**HISN5A (Imidazoleglycerol-phosphate dehydratase 1, chloroplastic), Arabidopsis thaliana**

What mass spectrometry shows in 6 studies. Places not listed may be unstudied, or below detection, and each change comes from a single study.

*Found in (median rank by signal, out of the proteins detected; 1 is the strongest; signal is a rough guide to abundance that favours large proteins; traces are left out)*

* dry seed: #1600 of 2800 (1 study)
* seed: #3700 of 7800 (1 study)
* seedling: #3700 of 6000 (2 studies, 3300 to 4000)
* whole plant: #6000 of 10000 (1 study)

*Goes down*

* whole seedlings of Arabidopsis thaliana Col-0 grown 3 days in the dark | 72 h white light vs 0 h (etiolated) | 1.9× (n=3)
* whole seedlings of Arabidopsis thaliana Col-0 grown 3 days in the dark | 96 h white light vs 0 h (etiolated) | 2.9× (n=3)